# fabH, Beta-ketoacyl-[acyl-carrier-protein] synthase III, Streptococcus pneumoniae

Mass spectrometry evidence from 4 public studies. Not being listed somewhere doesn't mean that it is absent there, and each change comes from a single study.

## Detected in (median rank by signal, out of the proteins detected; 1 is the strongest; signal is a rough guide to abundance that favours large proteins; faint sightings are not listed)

  cultured cells	#460 of 1100 (4 studies, 420 to 550)

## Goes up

  cultures of Streptococcus pneumoniae strain 180-15; RPMI with glucose vs serum: 2.5× (n=6)
  cultures of Streptococcus pneumoniae strain 180-15; RPMI with galactose vs serum: 2× (n=6)
  cultures of Streptococcus pneumoniae strain 180-2; RPMI with galactose vs serum: 1.6× (n=6)
  cultures of Streptococcus pneumoniae strain 4496; RPMI with glucose vs serum: 2× (n=6)